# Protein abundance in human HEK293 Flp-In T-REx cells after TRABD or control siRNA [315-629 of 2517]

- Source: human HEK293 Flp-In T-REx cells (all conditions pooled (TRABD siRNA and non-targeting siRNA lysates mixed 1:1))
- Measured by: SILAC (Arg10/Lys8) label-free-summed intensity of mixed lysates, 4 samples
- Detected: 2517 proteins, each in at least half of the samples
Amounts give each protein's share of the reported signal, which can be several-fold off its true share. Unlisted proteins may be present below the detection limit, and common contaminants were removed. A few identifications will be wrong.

- SPTBN1 (Spectrin beta chain, non-erythrocytic 1) [630 ppm]
- RPL32 (Large ribosomal subunit protein eL32) [630 ppm]
- H2AZ2/H2AZ1 (Histone H2A.V) [630 ppm]
- YARS1 (Tyrosine--tRNA ligase, cytoplasmic) [630 ppm]
- ARHGDIA (Rho GDP-dissociation inhibitor 1) [630 ppm]
- TXNDC5 (Thioredoxin domain-containing protein 5) [630 ppm]
- AHSA1 (Activator of 90 kDa heat shock protein ATPase homolog 1) [620 ppm]
- HNRNPH1 (Heterogeneous nuclear ribonucleoprotein H) [620 ppm]
- HACD3 (Very-long-chain (3R)-3-hydroxyacyl-CoA dehydratase 3) [620 ppm]
- PGRMC1 (Membrane-associated progesterone receptor component 1) [620 ppm]
- NSUN2 (RNA cytosine C(5)-methyltransferase NSUN2) [610 ppm]
- RAB7A (Ras-related protein Rab-7a) [610 ppm]
- PRDX4 (Peroxiredoxin-4) [610 ppm]
- PFKP (ATP-dependent 6-phosphofructokinase, platelet type) [610 ppm]
- FAU (Ubiquitin-like FUBI-ribosomal protein eS30 fusion protein) [610 ppm]
- QARS1 (Glutamine--tRNA ligase) [600 ppm]
- LBR (Delta(14)-sterol reductase LBR) [600 ppm]
- RAB11B/RAB11A (Ras-related protein Rab-11B) [600 ppm]
- ACOT7 (Cytosolic acyl coenzyme A thioester hydrolase) [600 ppm]
- RPL34 (Large ribosomal subunit protein eL34) [590 ppm]
- SRSF9 (Serine/arginine-rich splicing factor 9) [590 ppm]
- SSB (Lupus La protein) [590 ppm]
- UBA2 (SUMO-activating enzyme subunit 2) [590 ppm]
- EIF3I (Eukaryotic translation initiation factor 3 subunit I) [590 ppm]
- RPL21 (Large ribosomal subunit protein eL21) [580 ppm]
- FBL (rRNA 2'-O-methyltransferase fibrillarin) [580 ppm]
- RPS21 (Small ribosomal subunit protein eS21) [580 ppm]
- FHL1 (Four and a half LIM domains protein 1) [580 ppm]
- EIF4H (Eukaryotic translation initiation factor 4H) [570 ppm]
- SNRPD2 (Small nuclear ribonucleoprotein Sm D2) [570 ppm]
- HADHA (Trifunctional enzyme subunit alpha, mitochondrial) [570 ppm]
- PFAS (Phosphoribosylformylglycinamidine synthase) [570 ppm]
- MYH10 (Myosin-10) [570 ppm]
- MCM5 (DNA replication licensing factor MCM5) [570 ppm]
- SNRNP70 (U1 small nuclear ribonucleoprotein 70 kDa) [570 ppm]
- MCM4 (DNA replication licensing factor MCM4) [570 ppm]
- VPS35 (Vacuolar protein sorting-associated protein 35) [560 ppm]
- PSMD3 (26S proteasome non-ATPase regulatory subunit 3) [560 ppm]
- MYH9 (Myosin-9) [560 ppm]
- GLRX3 (Glutaredoxin-3) [550 ppm]
- TUBB4B (Tubulin beta-4B chain) [550 ppm]
- PSMC4 (26S proteasome regulatory subunit 6B) [550 ppm]
- RPL36 (Large ribosomal subunit protein eL36) [550 ppm]
- GSPT1 (Eukaryotic peptide chain release factor GTP-binding subunit ERF3A) [550 ppm]
- NOP2 (28S rRNA (cytosine(4447)-C(5))-methyltransferase) [550 ppm]
- SF3A1 (Splicing factor 3A subunit 1) [550 ppm]
- FUBP1 (Far upstream element-binding protein 1) [550 ppm]
- PSMA1 (Proteasome subunit alpha type-1) [550 ppm]
- PABPC4 (Polyadenylate-binding protein 4) [540 ppm]
- MYL12B/MYL12A/MYL9 (Myosin regulatory light chain 12B) [540 ppm]
- ALYREF (THO complex subunit 4) [540 ppm]
- PRMT5 (Protein arginine N-methyltransferase 5) [540 ppm]
- ST13/ST13P5/ST13P4 (Hsc70-interacting protein) [540 ppm]
- PSAT1 (Phosphoserine aminotransferase) [540 ppm]
- NUBP2 (Cytosolic Fe-S cluster assembly factor NUBP2) [540 ppm]
- MCM2 (DNA replication licensing factor MCM2) [540 ppm]
- SAE1 (SUMO-activating enzyme subunit 1) [530 ppm]
- TUBB8 (Tubulin beta-8 chain) [530 ppm]
- PSMA5 (Proteasome subunit alpha type-5) [530 ppm]
- CDC37 (Hsp90 co-chaperone Cdc37) [530 ppm]
- CYCS (Cytochrome c) [530 ppm]
- ETF1 (Eukaryotic peptide chain release factor subunit 1) [530 ppm]
- SARNP (SAP domain-containing ribonucleoprotein) [520 ppm]
- SRRM2 (Serine/arginine repetitive matrix protein 2) [520 ppm]
- SERPINH1 (Serpin H1) [520 ppm]
- AK2 (Adenylate kinase 2, mitochondrial) [520 ppm]
- ECHS1 (Enoyl-CoA hydratase, mitochondrial) [520 ppm]
- MAPRE1 (Microtubule-associated protein RP/EB family member 1) [520 ppm]
- PGD (6-phosphogluconate dehydrogenase, decarboxylating) [520 ppm]
- SDHA (Succinate dehydrogenase [ubiquinone] flavoprotein subunit, mitochondrial) [510 ppm]
- ALDH18A1 (Delta-1-pyrroline-5-carboxylate synthase) [510 ppm]
- RCC1 (Regulator of chromosome condensation) [510 ppm]
- ATP5PO (ATP synthase peripheral stalk subunit OSCP, mitochondrial) [500 ppm]
- CCAR2 (Cell cycle and apoptosis regulator protein 2) [500 ppm]
- RALY (RNA-binding protein Raly) [500 ppm]
- KRT18 (Keratin, type I cytoskeletal 18) [490 ppm]
- CPNE3 (Copine-3) [490 ppm]
- RPL29 (Large ribosomal subunit protein eL29) [490 ppm]
- HYOU1 (Hypoxia up-regulated protein 1) [480 ppm]
- LRRC47 (Leucine-rich repeat-containing protein 47) [480 ppm]
- ACAT1 (Acetyl-CoA acetyltransferase, mitochondrial) [480 ppm]
- PABPC1 (Polyadenylate-binding protein 1) [480 ppm]
- AKR1B1 (Aldo-keto reductase family 1 member B1) [470 ppm]
- GARS1 (Glycine--tRNA ligase) [470 ppm]
- UBE2N (Ubiquitin-conjugating enzyme E2 N) [470 ppm]
- GSTO1 (Glutathione S-transferase omega-1) [470 ppm]
- CACYBP (Calcyclin-binding protein) [470 ppm]
- GOT1 (Aspartate aminotransferase, cytoplasmic) [470 ppm]
- DDOST (Dolichyl-diphosphooligosaccharide--protein glycosyltransferase 48 kDa subunit) [470 ppm]
- VDAC3 (Non-selective voltage-gated ion channel VDAC3) [470 ppm]
- SLC25A11 (Mitochondrial 2-oxoglutarate/malate carrier protein) [460 ppm]
- AARS1 (Alanine--tRNA ligase, cytoplasmic) [460 ppm]
- ALDOC (Fructose-bisphosphate aldolase C) [460 ppm]
- TARDBP (TAR DNA-binding protein 43) [460 ppm]
- SFXN1 (Sideroflexin-1) [460 ppm]
- GLUD1 (Glutamate dehydrogenase 1, mitochondrial) [460 ppm]
- G6PD (Glucose-6-phosphate 1-dehydrogenase) [460 ppm]
- EIF3F (Eukaryotic translation initiation factor 3 subunit F) [460 ppm]
- WDR1 (WD repeat-containing protein 1) [460 ppm]
- NAP1L1 (Nucleosome assembly protein 1-like 1) [450 ppm]
- PSMA7/PSMA8 (Proteasome subunit alpha type-7) [450 ppm]
- RBM39 (RNA-binding protein 39) [450 ppm]
- TOP2A (DNA topoisomerase 2-alpha) [450 ppm]
- CSTB (Cystatin-B) [450 ppm]
- PSMC1 (26S proteasome regulatory subunit 4) [450 ppm]
- FLNB (Filamin-B) [450 ppm]
- PSAP (Prosaposin) [450 ppm]
- CYB5R3 (NADH-cytochrome b5 reductase 3) [450 ppm]
- RNH1 (Ribonuclease inhibitor) [440 ppm]
- IMMT (MICOS complex subunit MIC60) [440 ppm]
- CKAP4 (Cytoskeleton-associated protein 4) [440 ppm]
- RBMX (RNA-binding motif protein, X chromosome) [440 ppm]
- USP5 (Ubiquitin carboxyl-terminal hydrolase 5) [430 ppm]
- TCOF1 (Treacle protein) [430 ppm]
- CORO1C (Coronin-1C) [430 ppm]
- RTCB (RNA-splicing ligase RtcB homolog) [430 ppm]
- ETFB (Electron transfer flavoprotein subunit beta) [430 ppm]
- ATP5F1C (ATP synthase F(1) complex subunit gamma, mitochondrial) [430 ppm]
- SEPTIN2 (Septin-2) [430 ppm]
- EIF3G (Eukaryotic translation initiation factor 3 subunit G) [430 ppm]
- ACTR3 (Actin-related protein 3) [430 ppm]
- TOMM22 (Mitochondrial import receptor subunit TOM22 homolog) [430 ppm]
- SF3A3 (Splicing factor 3A subunit 3) [420 ppm]
- ELOB (Elongin-B) [420 ppm]
- TIMM50 (Mitochondrial import inner membrane translocase subunit TIM50) [420 ppm]
- NOP58 (Nucleolar protein 58) [420 ppm]
- BANF1 (Barrier-to-autointegration factor) [420 ppm]
- PSME3 (Proteasome activator complex subunit 3) [420 ppm]
- ATP1B3 (Sodium/potassium-transporting ATPase subunit beta-3) [420 ppm]
- FSCN1 (Fascin) [420 ppm]
- EIF2S1 (Eukaryotic translation initiation factor 2 subunit 1) [420 ppm]
- TTLL12 (Tubulin--tyrosine ligase-like protein 12) [410 ppm]
- EIF2S2 (Eukaryotic translation initiation factor 2 subunit 2) [410 ppm]
- RPLP1 (Large ribosomal subunit protein P1) [410 ppm]
- MAT2A (S-adenosylmethionine synthase isoform type-2) [410 ppm]
- SRP14 (Signal recognition particle 14 kDa protein) [410 ppm]
- BUB3 (Mitotic checkpoint protein BUB3) [410 ppm]
- TPR (Nucleoprotein TPR) [410 ppm]
- XPO5 (Exportin-5) [400 ppm]
- TNPO1 (Transportin-1) [400 ppm]
- PSMC3 (26S proteasome regulatory subunit 6A) [400 ppm]
- PDCD6IP (Programmed cell death 6-interacting protein) [400 ppm]
- PSMD13 (26S proteasome non-ATPase regulatory subunit 13) [400 ppm]
- HNRNPH3 (Heterogeneous nuclear ribonucleoprotein H3) [400 ppm]
- IPO7 (Importin-7) [400 ppm]
- RAB6A/RAB6B (Ras-related protein Rab-6A) [400 ppm]
- EIF3D (Eukaryotic translation initiation factor 3 subunit D) [390 ppm]
- PPIF (Peptidyl-prolyl cis-trans isomerase F, mitochondrial) [390 ppm]
- RPL37A (Large ribosomal subunit protein eL43) [390 ppm]
- NUP155 (Nuclear pore complex protein Nup155) [390 ppm]
- PEPD (Xaa-Pro dipeptidase) [390 ppm]
- COPB1 (Coatomer subunit beta) [390 ppm]
- SF3B2 (Splicing factor 3B subunit 2) [390 ppm]
- YWHAH (14-3-3 protein eta) [390 ppm]
- CKAP5 (Cytoskeleton-associated protein 5) [390 ppm]
- PPP2R2A (Serine/threonine-protein phosphatase 2A 55 kDa regulatory subunit B alpha isoform) [390 ppm]
- PSMB2 (Proteasome subunit beta type-2) [390 ppm]
- ANP32B (Acidic leucine-rich nuclear phosphoprotein 32 family member B) [390 ppm]
- FARSB (Phenylalanine--tRNA ligase beta subunit) [390 ppm]
- ABCE1 (ATP-binding cassette sub-family E member 1) [380 ppm]
- HNRNPUL1 (Heterogeneous nuclear ribonucleoprotein U-like protein 1) [380 ppm]
- IDH3A (Isocitrate dehydrogenase [NAD] subunit alpha, mitochondrial) [380 ppm]
- DAZAP1 (DAZ-associated protein 1) [380 ppm]
- RPS26/RPS26P11 (Small ribosomal subunit protein eS26) [380 ppm]
- AIFM1 (Apoptosis-inducing factor 1, mitochondrial) [380 ppm]
- HCFC1 (Host cell factor 1) [380 ppm]
- HARS1 (Histidine--tRNA ligase, cytoplasmic) [380 ppm]
- PLD3 (5'-3' exonuclease PLD3) [380 ppm]
- SNU13 (NHP2-like protein 1) [380 ppm]
- LCP1 (Plastin-2) [370 ppm]
- NUP93 (Nuclear pore complex protein Nup93) [370 ppm]
- HMGB1 (High mobility group protein B1) [370 ppm]
- TXNDC17 (Thioredoxin domain-containing protein 17) [370 ppm]
- CDC42 (Cell division control protein 42 homolog) [370 ppm]
- UBAP2L (Ubiquitin-associated protein 2-like) [370 ppm]
- SF1 (Splicing factor 1) [370 ppm]
- EZR (Ezrin) [370 ppm]
- RPL14 (Large ribosomal subunit protein eL14) [370 ppm]
- IPO4 (Importin-4) [360 ppm]
- KARS1 (Lysine--tRNA ligase) [360 ppm]
- BTF3 (Transcription factor BTF3) [360 ppm]
- DDX46 (Probable ATP-dependent RNA helicase DDX46) [360 ppm]
- PSMD6 (26S proteasome non-ATPase regulatory subunit 6) [360 ppm]
- HSD17B4 (Peroxisomal multifunctional enzyme type 2) [350 ppm]
- CAPZA1 (F-actin-capping protein subunit alpha-1) [350 ppm]
- YBX1 (Y-box-binding protein 1) [350 ppm]
- SGTA (Small glutamine-rich tetratricopeptide repeat-containing protein alpha) [350 ppm]
- HADHB (Trifunctional enzyme subunit beta, mitochondrial) [350 ppm]
- CUTA (Protein CutA) [350 ppm]
- DDX54 (ATP-dependent RNA helicase DDX54) [350 ppm]
- LMNB2 (Lamin-B2) [350 ppm]
- APEX1 (DNA repair nuclease/redox regulator APEX1) [350 ppm]
- SKP1 (S-phase kinase-associated protein 1) [350 ppm]
- RTRAF (RNA transcription, translation and transport factor protein) [350 ppm]
- TBCB (Tubulin-folding cofactor B) [350 ppm]
- TRA2B (Transformer-2 protein homolog beta) [350 ppm]
- RPL36A/RPL36AL (Large ribosomal subunit protein eL42) [340 ppm]
- COPB2 (Coatomer subunit beta') [340 ppm]
- SNRPD1 (Small nuclear ribonucleoprotein Sm D1) [340 ppm]
- CAPZB (F-actin-capping protein subunit beta) [340 ppm]
- PSMB6 (Proteasome subunit beta type-6) [340 ppm]
- ATAD3A/ATAD3B (ATPase family AAA domain-containing protein 3A) [340 ppm]
- LONP1 (Lon protease homolog, mitochondrial) [340 ppm]
- ECH1 (Delta(3,5)-Delta(2,4)-dienoyl-CoA isomerase, mitochondrial) [340 ppm]
- TECR (Very-long-chain enoyl-CoA reductase) [340 ppm]
- PUF60 (Poly(U)-binding-splicing factor PUF60) [340 ppm]
- ANXA6 (Annexin A6) [340 ppm]
- EIF3M (Eukaryotic translation initiation factor 3 subunit M) [340 ppm]
- PSMB1 (Proteasome subunit beta type-1) [340 ppm]
- DNMT1 (DNA (cytosine-5)-methyltransferase 1) [340 ppm]
- SUPT5H (Transcription elongation factor SPT5) [340 ppm]
- SNRPA1 (U2 small nuclear ribonucleoprotein A') [340 ppm]
- GMPS (GMP synthase [glutamine-hydrolyzing]) [340 ppm]
- ANP32A (Acidic leucine-rich nuclear phosphoprotein 32 family member A) [330 ppm]
- NARS1 (Asparagine--tRNA ligase, cytoplasmic) [330 ppm]
- ATP5MG (ATP synthase F(0) complex subunit g, mitochondrial) [330 ppm]
- ALDH9A1 (4-trimethylaminobutyraldehyde dehydrogenase) [330 ppm]
- DNAJA2 (DnaJ homolog subfamily A member 2) [330 ppm]
- SRM (Spermidine synthase) [330 ppm]
- DYNLL1/DYNLL2 (Dynein light chain 1, cytoplasmic) [330 ppm]
- SLC25A6 (ADP/ATP translocase 3) [330 ppm]
- GSR (Glutathione reductase, mitochondrial) [320 ppm]
- CTTN (Src substrate cortactin) [320 ppm]
- PCMT1 (Protein-L-isoaspartate(D-aspartate) O-methyltransferase) [320 ppm]
- UPF1 (Regulator of nonsense transcripts 1) [320 ppm]
- SRSF6 (Serine/arginine-rich splicing factor 6) [320 ppm]
- DUT (Deoxyuridine 5'-triphosphate nucleotidohydrolase, mitochondrial) [320 ppm]
- WARS1 (Tryptophan--tRNA ligase, cytoplasmic) [320 ppm]
- ACAT2 (Acetyl-CoA acetyltransferase, cytosolic) [320 ppm]
- RBM14 (RNA-binding protein 14) [320 ppm]
- EIF3K (Eukaryotic translation initiation factor 3 subunit K) [320 ppm]
- ERP29 (Endoplasmic reticulum resident protein 29) [320 ppm]
- MARCKS (Myristoylated alanine-rich C-kinase substrate) [320 ppm]
- PSMC5 (26S proteasome regulatory subunit 8) [310 ppm]
- CSNK2A1/CSNK2A3 (Casein kinase II subunit alpha) [310 ppm]
- ATP5PB (ATP synthase peripheral stalk subunit b, mitochondrial) [310 ppm]
- COX6B1 (Cytochrome c oxidase subunit 6B1) [310 ppm]
- RRP1B (Ribosomal RNA processing protein 1 homolog B) [310 ppm]
- SARS1 (Serine--tRNA ligase, cytoplasmic) [310 ppm]
- BCLAF1 (Bcl-2-associated transcription factor 1) [310 ppm]
- FABP5 (Fatty acid-binding protein 5) [310 ppm]
- GRWD1 (Glutamate-rich WD repeat-containing protein 1) [310 ppm]
- SRRT (Serrate RNA effector molecule homolog) [310 ppm]
- TMPO (Lamina-associated polypeptide 2, isoform alpha) [300 ppm]
- ADSS2 (Adenylosuccinate synthetase isozyme 2) [300 ppm]
- RBBP4 (Histone-binding protein RBBP4) [300 ppm]
- COX4I1 (Cytochrome c oxidase subunit 4 isoform 1, mitochondrial) [300 ppm]
- PSMA3 (Proteasome subunit alpha type-3) [300 ppm]
- ASNS (Asparagine synthetase [glutamine-hydrolyzing]) [300 ppm]
- BRIX1 (Ribosome biogenesis protein BRX1 homolog) [300 ppm]
- HNRNPDL (Heterogeneous nuclear ribonucleoprotein D-like) [300 ppm]
- CBX3 (Chromobox protein homolog 3) [300 ppm]
- DNM2 (Dynamin-2) [300 ppm]
- PSMC6 (26S proteasome regulatory subunit 10B) [300 ppm]
- MRPL12 (Large ribosomal subunit protein bL12m) [300 ppm]
- PSMA2 (Proteasome subunit alpha type-2) [300 ppm]
- SMC1A (Structural maintenance of chromosomes protein 1A) [300 ppm]
- RRP12 (RRP12-like protein) [300 ppm]
- ATP6V1A (V-type proton ATPase catalytic subunit A) [300 ppm]
- UBE2M (NEDD8-conjugating enzyme Ubc12) [300 ppm]
- ABCF1 (ATP-binding cassette sub-family F member 1) [300 ppm]
- YWHAG (14-3-3 protein gamma) [290 ppm]
- OLA1 (Obg-like ATPase 1) [290 ppm]
- ARPC4 (Actin-related protein 2/3 complex subunit 4) [290 ppm]
- SLC25A13 (Electrogenic aspartate/glutamate antiporter SLC25A13, mitochondrial) [290 ppm]
- ACP1 (Low molecular weight phosphotyrosine protein phosphatase) [290 ppm]
- RPS15A (Small ribosomal subunit protein uS8) [290 ppm]
- DDX6 (Probable ATP-dependent RNA helicase DDX6) [290 ppm]
- SOD1 (Superoxide dismutase [Cu-Zn]) [290 ppm]
- CPNE1 (Copine-1) [290 ppm]
- MTPN (Myotrophin) [290 ppm]
- ATP5PD (ATP synthase peripheral stalk subunit d, mitochondrial) [280 ppm]
- ELOC (Elongin-C) [280 ppm]
- NOMO1/NOMO2/NOMO3 (BOS complex subunit NOMO1) [280 ppm]
- FEN1 (Flap endonuclease 1) [280 ppm]
- ADSL (Adenylosuccinate lyase) [280 ppm]
- BSG (Basigin) [280 ppm]
- OTUB1 (Ubiquitin thioesterase OTUB1) [280 ppm]
- STOML2 (Stomatin-like protein 2, mitochondrial) [280 ppm]
- UQCRC2 (Cytochrome b-c1 complex subunit 2, mitochondrial) [270 ppm]
- API5 (Apoptosis inhibitor 5) [270 ppm]
- ACIN1 (Apoptotic chromatin condensation inducer in the nucleus) [270 ppm]
- SPRTN (DNA-dependent metalloprotease SPRTN) [270 ppm]
- UQCRC1 (Cytochrome b-c1 complex subunit 1, mitochondrial) [270 ppm]
- TPD52L2 (Tumor protein D54) [270 ppm]
- GNB1 (Guanine nucleotide-binding protein G(I)/G(S)/G(T) subunit beta-1) [270 ppm]
- BOLA2 (BolA-like protein 2) [270 ppm]
- ACO2 (Aconitate hydratase, mitochondrial) [270 ppm]
- UBE2D3/UBE2D2 (Ubiquitin-conjugating enzyme E2 D3) [270 ppm]
- HMGCS1 (Hydroxymethylglutaryl-CoA synthase, cytoplasmic) [270 ppm]
- EIF3H (Eukaryotic translation initiation factor 3 subunit H) [270 ppm]
- DHX30 (ATP-dependent RNA helicase DHX30) [270 ppm]
- TMSB10 (Thymosin beta-10) [270 ppm]
- ALDH2 (Aldehyde dehydrogenase, mitochondrial) [270 ppm]
- EIF4B (Eukaryotic translation initiation factor 4B) [260 ppm]
- MAP4 (Microtubule-associated protein 4) [260 ppm]
- NPEPPS (Puromycin-sensitive aminopeptidase) [260 ppm]
- PSMB3 (Proteasome subunit beta type-3) [260 ppm]
- TPT1 (Translationally-controlled tumor protein) [260 ppm]
- TPP2 (Tripeptidyl-peptidase 2) [260 ppm]
- BASP1 (Brain acid soluble protein 1) [260 ppm]
- CDC5L (Cell division cycle 5-like protein) [260 ppm]
- MAGOHB/MAGOH (Protein mago nashi homolog 2) [260 ppm]
- ACOT13 (Acyl-coenzyme A thioesterase 13) [260 ppm]
- RBM3 (RNA-binding protein 3) [260 ppm]
- HAT1 (Histone acetyltransferase type B catalytic subunit) [260 ppm]
- DKC1 (H/ACA ribonucleoprotein complex subunit DKC1) [260 ppm]
- TPX2 (Targeting protein for Xklp2) [260 ppm]
- CDKN2A (Cyclin-dependent kinase inhibitor 2A) [260 ppm]
- PITRM1 (Presequence protease, mitochondrial) [250 ppm]
- HSPA4L (Heat shock 70 kDa protein 4L) [250 ppm]
- PSMD12 (26S proteasome non-ATPase regulatory subunit 12) [250 ppm]
- FDPS (Farnesyl pyrophosphate synthase) [250 ppm]
- STAU1 (Double-stranded RNA-binding protein Staufen homolog 1) [250 ppm]
- CAPRIN1 (Caprin-1) [250 ppm]